== ARF4 ADP ribosylation factor 4 in Chlorocebus sabaeus [A0A0D9RIL8] ==

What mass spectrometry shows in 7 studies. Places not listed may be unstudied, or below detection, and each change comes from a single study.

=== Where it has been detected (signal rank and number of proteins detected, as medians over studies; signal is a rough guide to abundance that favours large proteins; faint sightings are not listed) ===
COS-7 cells	#320 of 7900 (1 study)
Vero E6 cells (Chlorocebus sabaeus with Severe acute respiratory syndrome coronavirus 2)	#1100 of 2900 (6 studies, 230 to 3000)
Vero E6 cells	#2400 of 5100 (2 studies, 1800 to 3000)